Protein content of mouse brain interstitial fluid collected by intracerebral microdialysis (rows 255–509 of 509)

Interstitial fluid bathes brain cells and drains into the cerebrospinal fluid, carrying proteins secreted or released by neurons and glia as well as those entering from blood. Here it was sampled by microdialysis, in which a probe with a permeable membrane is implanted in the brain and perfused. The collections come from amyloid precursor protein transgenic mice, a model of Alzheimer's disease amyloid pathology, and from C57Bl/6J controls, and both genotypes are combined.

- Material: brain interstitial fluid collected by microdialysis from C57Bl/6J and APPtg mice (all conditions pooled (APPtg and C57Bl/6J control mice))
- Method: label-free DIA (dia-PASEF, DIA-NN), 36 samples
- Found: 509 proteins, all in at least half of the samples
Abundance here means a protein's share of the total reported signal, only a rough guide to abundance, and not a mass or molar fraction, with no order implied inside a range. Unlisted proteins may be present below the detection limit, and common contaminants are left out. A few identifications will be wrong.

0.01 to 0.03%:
Alanine--tRNA ligase, cytoplasmic (Aars1); Angiotensin-converting enzyme (Ace); Aconitate hydratase, mitochondrial (Aco2); Cytosolic acyl coenzyme A thioester hydrolase (Acot7); Adenosylhomocysteinase (Ahcy); Aldo-keto reductase family 1 member B1 (Akr1b1); Cytosolic 10-formyltetrahydrofolate dehydrogenase (Aldh1l1); Alpha-aminoadipic semialdehyde dehydrogenase (Aldh7a1); Acidic leucine-rich nuclear phosphoprotein 32 family member E (Anp32e); AP-1 complex subunit beta-1 (Ap1b1); AP-2 complex subunit alpha-1 (Ap2a1); Amyloid beta precursor like protein 1 (Aplp1); Apolipoprotein A-II (Apoa2); Beta-2-glycoprotein 1 (Apoh); Rho guanine nucleotide exchange factor 2 (Arhgef2); Plasma membrane calcium-transporting ATPase 2 (Atp2b2); V-type proton ATPase catalytic subunit A (Atp6v1a); V-type proton ATPase subunit B, brain isoform (Atp6v1b2); V-type proton ATPase subunit H (Atp6v1h); Zinc-alpha-2-glycoprotein (Azgp1).
Beta-2-microglobulin (B2m); Flavin reductase (NADPH) (Blvrb); Complement component C9 (C9); Voltage-dependent calcium channel subunit alpha-2/delta-1 (Cacna2d1); Calreticulin (Calr); Calcium/calmodulin-dependent protein kinase type II subunit alpha (Camk2a); Cullin-associated NEDD8-dissociated protein 1 (Cand1); F-actin-capping protein subunit alpha-2 (Capza2); F-actin-capping protein subunit beta (Capzb); Cell cycle exit and neuronal differentiation protein 1 (Cend1); Creatine kinase U-type, mitochondrial (Ckmt1); CB1 cannabinoid receptor-interacting protein 1 (Cnrip1); Collagen alpha-1(I) chain (Col1a1); Carboxypeptidase N catalytic chain (Cpn1); Carboxypeptidase N subunit 2 (Cpn2); Cystatin-B (Cstb); Acyl-CoA-binding protein (Dbi); DNA damage-binding protein 1 (Ddb1); Probable ATP-dependent RNA helicase DDX5 (Ddx5); Disks large homolog 2 (Dlg2).
Aspartyl aminopeptidase (Dnpep); Dipeptidyl peptidase 3 (Dpp3); Dipeptidyl peptidase 2 (Dpp7); Dihydropyrimidinase-related protein 4 (Dpysl4); Dynein light chain 1, cytoplasmic (Dynll1/Dynll2); Elongation factor 1-alpha 2 (Eef1a2); Elongation factor 1-gamma (Eef1g); Beta-enolase (Eno3); Enolase-phosphatase E1 (Enoph1); Ezrin (Ezr/Msn/Rdx); Fumarylacetoacetase (Fah); Protein FAM3C (Fam3c); Fetuin-B (Fetub); Fibronectin (Fn1); Glucose-6-phosphate 1-dehydrogenase X (G6pdx); Glycerol-3-phosphate dehydrogenase [NAD(+)], cytoplasmic (Gpd1); Gephyrin (Gphn); Glyoxylate reductase/hydroxypyruvate reductase (Grhpr); Progranulin (Grn); Glutathione S-transferase Mu 5 (Gstm5).
H-2 class I histocompatibility antigen, Q10 alpha chain (H2-Q10); Histone H2A type 2-C (H2ac20/Hist2h2aa1); Heterogeneous nuclear ribonucleoprotein A1 (Hnrnpa1); Heterogeneous nuclear ribonucleoproteins C1/C2 (Hnrnpc); Heterogeneous nuclear ribonucleoprotein H (Hnrnph1); Heterogeneous nuclear ribonucleoprotein L (Hnrnpl); Hypoxanthine-guanine phosphoribosyltransferase (Hprt1); Heat shock 70 kDa protein 4L (Hspa4l); Insulin-degrading enzyme (Ide); Insulin-like growth factor-binding protein complex acid labile subunit (Igfals); Interleukin-1 receptor accessory protein (Il1rap); Inositol polyphosphate 1-phosphatase (Inpp1); Inter-alpha-trypsin inhibitor heavy chain H2 (Itih2); Importin subunit beta-1 (Kpnb1); Lysosome-associated membrane glycoprotein 1 (Lamp1); Glutathione S-transferase LANCL1 (Lancl1); Leucine-rich repeat and immunoglobulin-like domain-containing nogo receptor-interacting protein 1 (Lingo1); Latexin (Lxn); Myelin-associated glycoprotein (Mag); Microtubule-associated protein 1B (Map1b).
Microtubule-associated protein tau (Mapt); Methionine adenosyltransferase 2 subunit beta (Mat2b); Multiple inositol polyphosphate phosphatase 1 (Minpp1); Myotrophin (Mtpn); Neurocan core protein (Ncan); NPC intracellular cholesterol transporter 2 (Npc2); Neuroplastin (Nptn); Neuronal pentraxin receptor (Nptxr); Obg-like ATPase 1 (Ola1); Ubiquitin thioesterase OTUB1 (Otub1); Ig gamma-3 chain C region (P03987); Protein kinase C and casein kinase substrate in neurons protein 1 (Pacsin1); Paralemmin-1 (Palm); Poly(rC)-binding protein 1 (Pcbp1); Profilin-2 (Pfn2); Glycerol-3-phosphate phosphatase (Pgp); PHD finger protein 24 (Phf24); Plakophilin-1 (Pkp1); Purine nucleoside phosphorylase (Pnp); Serum paraoxonase/arylesterase 1 (Pon1).
Protein phosphatase 1E (Ppm1e); Serine/threonine-protein phosphatase PP1-alpha catalytic subunit (Ppp1ca); Protein phosphatase 1 regulatory subunit 1B (Ppp1r1b); Protein phosphatase 1 regulatory subunit 7 (Ppp1r7); Serine/threonine-protein phosphatase 2A 55 kDa regulatory subunit B alpha isoform (Ppp2r2a); Peroxiredoxin-5, mitochondrial (Prdx5); cAMP-dependent protein kinase catalytic subunit beta (Prkacb); cAMP-dependent protein kinase type II-beta regulatory subunit (Prkar2b); Major prion protein (Prnp); PC4 and SFRS1-interacting protein (Psip1); Ras-related protein Rab-2A (Rab2a/Rab2b); Ras-related protein Rab-5B (Rab5b); RNA binding motif protein, X-linked-like-1 (Rbmxl1/Rbmx); Large ribosomal subunit protein eL30 (Rpl30); Large ribosomal subunit protein uL4 (Rpl4); Large ribosomal subunit protein uL30 (Rpl7); Small ribosomal subunit protein eS10 (Rps10); Small ribosomal subunit protein eS6 (Rps6); Small ribosomal subunit protein uS2 (Rpsa); Reticulon-4 receptor-like 2 (Rtn4rl2).
Serine--tRNA ligase, cytoplasmic (Sars1); Secretogranin-3 (Scg3); Serine protease inhibitor A3N (Serpina3n); Pigment epithelium-derived factor (Serpinf1); Plasma protease C1 inhibitor (Serping1); Adapter Sh3bgrl (Sh3bgrl); SH3 domain-binding glutamic acid-rich-like protein 3 (Sh3bgrl3); S-phase kinase-associated protein 1 (Skp1); Alpha-synuclein (Snca); SPARC-like protein 1 (Sparcl1); Spermidine synthase (Srm); Stress-induced-phosphoprotein 1 (Stip1); Syntaxin-binding protein 1 (Stxbp1); Synaptojanin-1 (Synj1); Tropomyosin alpha-3 chain (Tpm3); UTP--glucose-1-phosphate uridylyltransferase (Ugp2).

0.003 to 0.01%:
AP2-associated protein kinase 1 (Aak1); 4-aminobutyrate aminotransferase, mitochondrial (Abat); Cytoplasmic aconitate hydratase (Aco1); Alpha-centractin (Actr1a/Actr1b); Adhesion G protein-coupled receptor L1 (Adgrl1); Alcohol dehydrogenase class-3 (Adh5); Adenylosuccinate lyase (Adsl); S-adenosylhomocysteine hydrolase-like protein 1 (Ahcyl1); Delta-aminolevulinic acid dehydratase (Alad); Alpha-amylase 1 (Amy1); AP-2 complex subunit beta (Ap2b1); Coatomer subunit delta (Arcn1); Actin-related protein 2/3 complex subunit 3 (Arpc3); Bifunctional purine biosynthesis protein ATIC (Atic); ATP synthase F(1) complex catalytic subunit beta, mitochondrial (Atp5f1b); V-type proton ATPase subunit E 1 (Atp6v1e1); BAR/IMD domain-containing adapter protein 2 (Baiap2).
Barrier-to-autointegration factor (Banf1); Carbonic anhydrase 1 (Ca1); Calcium-binding protein 39 (Cab39); Adenylyl cyclase-associated protein 2 (Cap2); Carbonyl reductase [NADPH] 1 (Cbr1); T-complex protein 1 subunit beta (Cct2); T-complex protein 1 subunit zeta (Cct6a); T-complex protein 1 subunit eta (Cct7); Cadherin-13 (Cdh13); Complement factor I (Cfi); Neural cell adhesion molecule L1-like protein (Chl1); Clathrin heavy chain 1 (Cltc); Coronin-1A (Coro1a); Cathepsin Z (Ctsz); Drebrin-like protein (Dbnl); ATP-dependent RNA helicase DDX3X (Ddx3x); Endothelin-3 (Edn3).
Autotaxin (Enpp2); Glycerophosphocholine cholinephosphodiesterase ENPP6 (Enpp6); Band 4.1-like protein 2 (Epb41l2); S-formylglutathione hydrolase (Esd); Fatty acid synthase (Fasn); Fibrinogen gamma chain (Fgg); Mitochondrial fission 1 protein (Fis1); Fucose mutarotase (Fuom); Glycine--tRNA ligase (Gars1); N-acetylglucosamine-6-sulfatase (Gns); G protein-regulated inducer of neurite outgrowth 1 (Gprin1); Hydroxyacylglutathione hydrolase, mitochondrial (Hagh); Heterogeneous nuclear ribonucleoprotein A3 (Hnrnpa3); Endoplasmic reticulum chaperone BiP (Hspa5); Inverted formin-2 (Inf2); Immunity-related GTPase family Q protein (Irgq); Inter alpha-trypsin inhibitor, heavy chain 4 (Itih4).
Limbic system-associated membrane protein (Lsamp); Lysozyme C-2 (Lyz2); Microtubule-associated protein 6 (Map6); Metallothionein-1 (Mt1); Nucleosome assembly protein 1-like 1 (Nap1l1); NAD(P)H-hydrate epimerase (Naxe); Protein kinase C-binding protein NELL2 (Nell2); Neuroligin-3 (Nlgn3); Neuroligin 4-like (Nlgn4l); Nucleolar protein 3 (Nol3); Neurexin-3 (Nrxn3); Nuclear migration protein nudC (Nudc); Alpha-1-acid glycoprotein 2 (Orm2); Dual specificity calcium/calmodulin-dependent 3',5'-cyclic nucleotide phosphodiesterase 1B (Pde1b); Phosphoribosylformylglycinamidine synthase (Pfas); ATP-dependent 6-phosphofructokinase, liver type (Pfkl); 6-phosphogluconolactonase (Pgls).
Glucose 1,6-bisphosphate synthase (Pgm2l1); 14 kDa phosphohistidine phosphatase (Phpt1); Putative phospholipase B-like 2 (Plbd2); 1-phosphatidylinositol 4,5-bisphosphate phosphodiesterase beta-1 (Plcb1); Plastin-3 (Pls3); Calcineurin subunit B type 1 (Ppp3r1); Prolyl endopeptidase-like (Prepl); Proteasome subunit beta type-1 (Psmb1); Prostaglandin E synthase 3 (Ptges3); Prostaglandin reductase 2 (Ptgr2); Transcriptional regulator protein Pur-beta (Purb); Ras-related protein Rab-10 (Rab10); Ras-related protein Rab-33B (Rab33b); Ras-related protein Rab-7a (Rab7a); UV excision repair protein RAD23 homolog B (Rad23b); Retinol-binding protein 4 (Rbp4); RNA-binding protein Ro60 (RO60).
Large ribosomal subunit protein uL11 (Rpl12); Large ribosomal subunit protein eL6 (Rpl6); Large ribosomal subunit protein uL10 (Rplp0); Small ribosomal subunit protein eS7 (Rps7); Small ribosomal subunit protein eS8 (Rps8); Small ribosomal subunit protein uS4 (Rps9); Reticulon-1 (Rtn1); Secernin-3 (Scrn3); Protein Z-dependent protease inhibitor (Serpina10); Serpin B6 (Serpinb6); Heparin cofactor 2 (Serpind1); Seizure 6-like protein 2 (Sez6l2); Endophilin-A1 (Sh3gl2); Sodium-driven chloride bicarbonate exchanger (Slc4a10); Clathrin coat assembly protein AP180 (Snap91); Sorbitol dehydrogenase (Sord); Spectrin beta chain, non-erythrocytic 1 (Sptbn1).
Synaptopodin (Synpo); Transmembrane protein 132A (Tmem132a); Tenascin-R (Tnr); Translationally-controlled tumor protein (Tpt1); Xaa-Pro aminopeptidase 1 (Xpnpep1).

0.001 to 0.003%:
Amyloid beta precursor like protein 2 (Aplp2); CaM kinase-like vesicle-associated protein (Camkv); Eukaryotic translation initiation factor 5A-1 (Eif5a); Fumarate hydratase, mitochondrial (Fh); Alpha-ketoglutarate-dependent dioxygenase FTO (Fto); Inositol-3-phosphate synthase 1 (Isyna1); cAMP-dependent protein kinase catalytic subunit alpha (Prkaca); cAMP-dependent protein kinase type I-alpha regulatory subunit (Prkar1a); SUMO-activating enzyme subunit 1 (Sae1); Protein shisa-7 (Shisa7); Ubiquitin carboxyl-terminal hydrolase isozyme L3 (Uchl3); Vinculin (Vcl).